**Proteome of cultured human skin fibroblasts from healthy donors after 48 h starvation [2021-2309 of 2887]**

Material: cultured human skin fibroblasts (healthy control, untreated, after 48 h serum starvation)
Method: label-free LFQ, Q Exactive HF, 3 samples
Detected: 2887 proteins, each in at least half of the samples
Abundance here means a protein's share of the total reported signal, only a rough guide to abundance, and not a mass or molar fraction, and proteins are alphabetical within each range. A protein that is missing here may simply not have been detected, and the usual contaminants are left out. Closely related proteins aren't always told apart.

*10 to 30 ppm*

| gene | protein name |
| --- | --- |
| AASS | Alpha-aminoadipic semialdehyde synthase, mitochondrial |
| ABCB6 | ATP-binding cassette sub-family B member 6 |
| ABHD11 | sn-1-specific diacylglycerol lipase ABHD11 |
| ACADS | Short-chain specific acyl-CoA dehydrogenase, mitochondrial |
| ACE | Angiotensin-converting enzyme |
| ACP1 | Low molecular weight phosphotyrosine protein phosphatase |
| ACSF3 | Malonate--CoA ligase ACSF3, mitochondrial |
| ADAM10 | Disintegrin and metalloproteinase domain-containing protein 10 |
| ADI1 | Acireductone dioxygenase |
| ADPGK | ADP-dependent glucokinase |
| AGFG1 | Arf-GAP domain and FG repeat-containing protein 1 |
| AK4 | Adenylate kinase 4, mitochondrial |
| ALDOC | Fructose-bisphosphate aldolase C |
| AMPD2 | AMP deaminase 2 |
| ARFGAP3 | ADP-ribosylation factor GTPase-activating protein 3 |
| ARHGAP12 | Rho GTPase-activating protein 12 |
| ARIH1 | E3 ubiquitin-protein ligase ARIH1 |
| ARMC9 | LisH domain-containing protein ARMC9 |
| ARMCX1 | Armadillo repeat-containing X-linked protein 1 |
| ASCC3 | Activating signal cointegrator 1 complex subunit 3 |
| ATG7 | Ubiquitin-like modifier-activating enzyme ATG7 |
| ATL1 | Atlastin-1 |
| ATP2C1 | Calcium-transporting ATPase type 2C member 1 |
| ATP5MJ | ATP synthase F(0) complex subunit j, mitochondrial |
| ATXN10 | Ataxin-10 |
| BAG6 | Large proline-rich protein BAG6 |
| BCAP29 | B-cell receptor-associated protein 29 |
| BLMH | Bleomycin hydrolase |
| BPNT2 | Golgi-resident adenosine 3',5'-bisphosphate 3'-phosphatase |
| CASP1 | Caspase-1 |
| CCDC50 | Coiled-coil domain-containing protein 50 |
| CDH2 | Cadherin-2 |
| CDK5 | Cyclin-dependent kinase 5 |
| CDS2 | Phosphatidate cytidylyltransferase 2 |
| CEP170 | Centrosomal protein of 170 kDa |
| CERCAM | Inactive glycosyltransferase 25 family member 3 |
| CISD1 | CDGSH iron-sulfur domain-containing protein 1 |
| CLIC2 | Chloride intracellular channel protein 2 |
| CLIP1 | CAP-Gly domain-containing linker protein 1 |
| CLIP2 | CAP-Gly domain-containing linker protein 2 |
| CMBL | Carboxymethylenebutenolidase homolog |
| CMC1 | COX assembly mitochondrial protein homolog |
| CNOT1 | CCR4-NOT transcription complex subunit 1 |
| CNPY4 | Protein canopy homolog 4 |
| CNTNAP1 | Contactin-associated protein 1 |
| COL15A1 | Collagen alpha-1(XV) chain |
| COL5A2 | Collagen alpha-2(V) chain |
| COMMD2 | COMM domain-containing protein 2 |
| COMMD4 | COMM domain-containing protein 4 |
| COX5B | Cytochrome c oxidase subunit 5B, mitochondrial |
| CPZ | Carboxypeptidase Z |
| CRKL | Crk-like protein |
| CSNK2A2 | Casein kinase II subunit alpha' |
| CSNK2B | Casein kinase II subunit beta |
| CSTF2 | Cleavage stimulation factor subunit 2 |
| CTPS1 | CTP synthase 1 |
| CTSC | Dipeptidyl peptidase 1 |
| Cul1 | Cullin-1 |
| CUL2 | Cullin-2 |
| DBI | Acyl-CoA-binding protein |
| DCTD | Deoxycytidylate deaminase |
| DDR2 | Discoidin domain-containing receptor 2 |
| DDX3Y | ATP-dependent RNA helicase DDX3Y |
| DERL1 | Derlin-1 |
| DHRS7B | Dehydrogenase/reductase SDR family member 7B |
| DHX30 | ATP-dependent RNA helicase DHX30 |
| DIAPH2 | Protein diaphanous homolog 2 |
| DNAJC19 | Mitochondrial import inner membrane translocase subunit TIM14 |
| DR1 | Protein Dr1 |
| DRG1 | Developmentally-regulated GTP-binding protein 1 |
| DRG2 | Developmentally-regulated GTP-binding protein 2 |
| DSP | Desmoplakin |
| DTD1 | D-aminoacyl-tRNA deacylase 1 |
| DTX3L | E3 ubiquitin-protein ligase DTX3L |
| DYNLL2 | Dynein light chain 2, cytoplasmic |
| ECM1 | Extracellular matrix protein 1 |
| EDC4 | Enhancer of mRNA-decapping protein 4 |
| EFL1 | Elongation factor-like GTPase 1 |
| EHBP1 | EH domain-binding protein 1 |
| EHBP1L1 | EH domain-binding protein 1-like protein 1 |
| EIF2B4 | Translation initiation factor eIF2B subunit delta |
| EIF4E | Eukaryotic translation initiation factor 4E |
| EIF4G3 | Eukaryotic translation initiation factor 4 gamma 3 |
| ELMOD2 | ELMO domain-containing protein 2 |
| EMC3 | ER membrane protein complex subunit 3 |
| EML2 | Echinoderm microtubule-associated protein-like 2 |
| EML3 | Echinoderm microtubule-associated protein-like 3 |
| ENOPH1 | Enolase-phosphatase E1 |
| ERGIC3 | Endoplasmic reticulum-Golgi intermediate compartment protein 3 |
| ERLEC1 | Endoplasmic reticulum lectin 1 |
| EXOC5 | Exocyst complex component 5 |
| FAM162A | Protein FAM162A |
| FAU | Ubiquitin-like FUBI-ribosomal protein eS30 fusion protein |
| FCGRT | IgG receptor FcRn large subunit p51 |
| Fmr1 | Fragile X messenger ribonucleoprotein 1 |
| FTO | Alpha-ketoglutarate-dependent dioxygenase FTO |
| GBP2 | Guanylate-binding protein 2 |
| GFM1 | Elongation factor G, mitochondrial |
| GFPT2 | Glutamine--fructose-6-phosphate aminotransferase [isomerizing] 2 |
| GGCT | Gamma-glutamylcyclotransferase |
| GIGYF2 | GRB10-interacting GYF protein 2 |
| GIPC1 | PDZ domain-containing protein GIPC1 |
| GIT2 | ARF GTPase-activating protein GIT2 |
| GJA1 | Gap junction alpha-1 protein |
| GLT8D1 | Glycosyltransferase 8 domain-containing protein 1 |
| GOPC | Golgi-associated PDZ and coiled-coil motif-containing protein |
| GRPEL1 | GrpE protein homolog 1, mitochondrial |
| GSTT1 | Glutathione S-transferase theta-1 |
| GTF2I | General transcription factor II-I |
| Gtpbp1 | GTP-binding protein 1 |
| GYS1 | Glycogen [starch] synthase, muscle |
| HDHD5 | Haloacid dehalogenase-like hydrolase domain-containing 5 |
| HIGD1A | HIG1 domain family member 1A, mitochondrial |
| HNRNPAB | Heterogeneous nuclear ribonucleoprotein A/B |
| HNRNPR | Heterogeneous nuclear ribonucleoprotein R |
| HPCAL1/HPCA | Hippocalcin-like protein 1 |
| HSPA12A | Heat shock 70 kDa protein 12A |
| IDE | Insulin-degrading enzyme |
| IFI35 | Interferon-induced 35 kDa protein |
| IGF2BP3 | Insulin-like growth factor 2 mRNA-binding protein 3 |
| IL6ST | Interleukin-6 receptor subunit beta |
| IPO4 | Importin-4 |
| IST1 | IST1 homolog |
| JUP | Junction plakoglobin |
| KIAA2013 | Uncharacterized protein KIAA2013 |
| KPNA1 | Importin subunit alpha-5 |
| LANCL1 | Glutathione S-transferase LANCL1 |
| LCMT1 | Leucine carboxyl methyltransferase 1 |
| LHPP | Phospholysine phosphohistidine inorganic pyrophosphate phosphatase |
| LRRFIP1 | Leucine-rich repeat flightless-interacting protein 1 |
| LSM6 | U6 snRNA-associated Sm-like protein LSm6 |
| LSM8 | U6 snRNA-associated Sm-like protein LSm8 |
| LTBP2 | Latent-transforming growth factor beta-binding protein 2 |
| MAN2A1 | Alpha-mannosidase 2 |
| MAPDA | N6-Methyl-AMP deaminase |
| MARVELD1 | MARVEL domain-containing protein 1 |
| ME3 | NADP-dependent malic enzyme, mitochondrial |
| MESD | LRP chaperone MESD |
| MINPP1 | Multiple inositol polyphosphate phosphatase 1 |
| MMP1 | Interstitial collagenase |
| MOB4 | MOB-like protein phocein |
| MOXD1 | DBH-like monooxygenase protein 1 |
| MRI1 | Methylthioribose-1-phosphate isomerase |
| MRPL11 | Large ribosomal subunit protein uL11m |
| MRPL23 | Large ribosomal subunit protein uL23m |
| MRPL38 | Large ribosomal subunit protein mL38 |
| MRPL4 | Large ribosomal subunit protein uL4m |
| MRPL40 | Large ribosomal subunit protein mL40 |
| MRPL44 | Large ribosomal subunit protein mL44 |
| MRPL49 | Large ribosomal subunit protein mL49 |
| MRPL50 | Large ribosomal subunit protein mL50 |
| MRPS30 | Large ribosomal subunit protein mL65 |
| MRPS34 | Small ribosomal subunit protein mS34 |
| MRPS35 | Small ribosomal subunit protein mS35 |
| MRPS5 | Small ribosomal subunit protein uS5m |
| MRRF | Ribosome-recycling factor, mitochondrial |
| MT-ND5 | NADH-ubiquinone oxidoreductase chain 5 |
| MTSS2 | Protein MTSS 2 |
| MXRA8 | Matrix remodeling-associated protein 8 |
| MYO18A | Unconventional myosin-XVIIIa |
| NADK2 | NAD kinase 2, mitochondrial |
| NCK1 | SH2/SH3 adapter protein NCK1 |
| NDUFAF2 | NADH dehydrogenase [ubiquinone] 1 alpha subcomplex assembly factor 2 |
| NDUFB3 | NADH dehydrogenase [ubiquinone] 1 beta subcomplex subunit 3 |
| NDUFB6 | NADH dehydrogenase [ubiquinone] 1 beta subcomplex subunit 6 |
| NECAP2 | Adaptin ear-binding coat-associated protein 2 |
| NFKB1 | Nuclear factor NF-kappa-B p105 subunit |
| NIF3L1 | NIF3-like protein 1 |
| NLN | Neurolysin, mitochondrial |
| NR3C1 | Glucocorticoid receptor |
| NRDC | Nardilysin |
| NTPCR | Cancer-related nucleoside-triphosphatase |
| NUDCD3 | NudC domain-containing protein 3 |
| NUDT5 | ADP-sugar pyrophosphatase |
| NUP214 | Nuclear pore complex protein Nup214 |
| NUP35 | Nucleoporin NUP35 |
| NXN | Nucleoredoxin |
| OAS3 | 2'-5'-oligoadenylate synthase 3 |
| PAFAH1B3 | Platelet-activating factor acetylhydrolase IB subunit alpha1 |
| PALLD | Palladin |
| PAPSS1 | Bifunctional 3'-phosphoadenosine 5'-phosphosulfate synthase 1 |
| PAPSS2 | Bifunctional 3'-phosphoadenosine 5'-phosphosulfate synthase 2 |
| PBDC1 | Protein PBDC1 |
| PCCA | Propionyl-CoA carboxylase alpha chain, mitochondrial |
| PCDHGC3 | Protocadherin gamma-C3 |
| PCOLCE | Procollagen C-endopeptidase enhancer 1 |
| PDE12 | 2',5'-phosphodiesterase 12 |
| PDXDC1 | Pyridoxal-dependent decarboxylase domain-containing protein 1 |
| PEX11B | Peroxisomal membrane protein 11B |
| PEX19 | Peroxisomal biogenesis factor 19 |
| PFAS | Phosphoribosylformylglycinamidine synthase |
| PFDN1 | Prefoldin subunit 1 |
| PGP | Glycerol-3-phosphate phosphatase |
| PIN1 | Peptidyl-prolyl cis-trans isomerase NIMA-interacting 1 |
| PIP4P2 | Type 2 phosphatidylinositol 4,5-bisphosphate 4-phosphatase |
| PIP5K1C | Phosphatidylinositol 4-phosphate 5-kinase type-1 gamma |
| PITHD1 | PITH domain-containing protein 1 |
| PLPBP | Pyridoxal phosphate homeostasis protein |
| POLDIP2 | Polymerase delta-interacting protein 2 |
| PPCS | Phosphopantothenate--cysteine ligase |
| PPM1B | Protein phosphatase 1B |
| PPM1G | Protein phosphatase 1G |
| PPOX | Protoporphyrinogen oxidase |
| PRKAA1 | 5'-AMP-activated protein kinase catalytic subunit alpha-1 |
| PROCR | Endothelial protein C receptor |
| PRPF40A | Pre-mRNA-processing factor 40 homolog A |
| PRPF6 | Pre-mRNA-processing factor 6 |
| PTCD3 | Small ribosomal subunit protein mS39 |
| PTGFRN | Prostaglandin F2 receptor negative regulator |
| PTPN12 | Tyrosine-protein phosphatase non-receptor type 12 |
| PTRH2 | Peptidyl-tRNA hydrolase 2, mitochondrial |
| PXDN | Peroxidasin homolog |
| QNG1 | Queuosine 5'-phosphate N-glycosylase/hydrolase |
| RAB11FIP5 | Rab11 family-interacting protein 5 |
| RAB3GAP1 | Rab3 GTPase-activating protein catalytic subunit |
| RANBP3 | Ran-binding protein 3 |
| RBBP7 | Histone-binding protein RBBP7 |
| RBM4/RBM4B | RNA-binding protein 4 |
| RBX1 | E3 ubiquitin-protein ligase RBX1 |
| RDH14 | Retinol dehydrogenase 14 |
| RETREG3 | Reticulophagy regulator 3 |
| RHOT2 | Mitochondrial Rho GTPase 2 |
| RPS6KA3 | Ribosomal protein S6 kinase alpha-3 |
| SARS2 | Serine--tRNA ligase, mitochondrial |
| SDF2 | Stromal cell-derived factor 2 |
| SDR39U1 | Epimerase family protein SDR39U1 |
| SEC24A | Protein transport protein Sec24A |
| SF3B4 | Splicing factor 3B subunit 4 |
| SGCB | Beta-sarcoglycan |
| SHOC2 | Leucine-rich repeat protein SHOC-2 |
| SIAE | Sialate O-acetylesterase |
| SIRPA/SIRPB1 | Tyrosine-protein phosphatase non-receptor type substrate 1 |
| SLC12A4 | Solute carrier family 12 member 4 |
| SLC12A9 | Solute carrier family 12 member 9 |
| SLC17A5 | Sialin |
| SLC33A1 | Acetyl-coenzyme A transporter 1 |
| SLC7A5 | Large neutral amino acids transporter small subunit 1 |
| SLC9A1 | Sodium/hydrogen exchanger 1 |
| SLFN5 | Schlafen family member 5 |
| SMG9 | Nonsense-mediated mRNA decay factor SMG9 |
| SMPD1 | Sphingomyelin phosphodiesterase |
| SNAPIN | SNARE-associated protein Snapin |
| SNRPA1 | U2 small nuclear ribonucleoprotein A' |
| SNU13 | NHP2-like protein 1 |
| SNX27 | Sorting nexin-27 |
| SNX29 | Sorting nexin-29 |
| SNX4 | Sorting nexin-4 |
| SOAT1 | Sterol O-acyltransferase 1 |
| SPRYD4 | SPRY domain-containing protein 4 |
| SRC | Proto-oncogene tyrosine-protein kinase Src |
| SRR | Serine racemase |
| SRXN1 | Sulfiredoxin-1 |
| STAM2 | Signal transducing adapter molecule 2 |
| STK38 | Serine/threonine-protein kinase 38 |
| STRIP1 | Striatin-interacting protein 1 |
| SYNE1 | Nesprin-1 |
| TBC1D9B | TBC1 domain family member 9B |
| TBCE | Tubulin-specific chaperone E |
| TCEA1 | Transcription elongation factor A protein 1 |
| TGFB1I1 | Transforming growth factor beta-1-induced transcript 1 protein |
| TIAL1 | Nucleolysin TIAR |
| TIMP1 | Metalloproteinase inhibitor 1 |
| TKFC | Triokinase/FMN cyclase |
| TM9SF1 | Transmembrane 9 superfamily member 1 |
| TMEM106B | Transmembrane protein 106B |
| TMEM263 | Transmembrane protein 263 |
| TRA2B | Transformer-2 protein homolog beta |
| TRADD | Tumor necrosis factor receptor type 1-associated DEATH domain protein |
| TRIM21 | E3 ubiquitin-protein ligase TRIM21 |
| TRIM22 | E3 ubiquitin-protein ligase TRIM22 |
| TRIM47 | E3 ubiquitin-protein ligase TRIM47 |
| TRIO | Triple functional domain protein |
| TTYH3 | Protein tweety homolog 3 |
| UBA7 | Ubiquitin-like modifier-activating enzyme 7 |
| UBLCP1 | Ubiquitin-like domain-containing CTD phosphatase 1 |
| UFC1 | Ubiquitin-fold modifier-conjugating enzyme 1 |
| USP24 | Ubiquitin carboxyl-terminal hydrolase 24 |
| VPS18 | Vacuolar protein sorting-associated protein 18 homolog |
| VPS25 | Vacuolar protein-sorting-associated protein 25 |
| VPS28 | Vacuolar protein sorting-associated protein 28 homolog |
| VPS41 | Vacuolar protein sorting-associated protein 41 homolog |
| WDR82 | WD repeat-containing protein 82 |
| WFS1 | Wolframin |
| YARS2 | Tyrosine--tRNA ligase, mitochondrial |
| YIF1A | Protein YIF1A |
| YLPM1 | YLP motif-containing protein 1 |
| YTHDF3 | YTH domain-containing family protein 3 |
| ZCCHC24 | Zinc finger CCHC domain-containing protein 24 |
| ZW10 | Centromere/kinetochore protein zw10 homolog |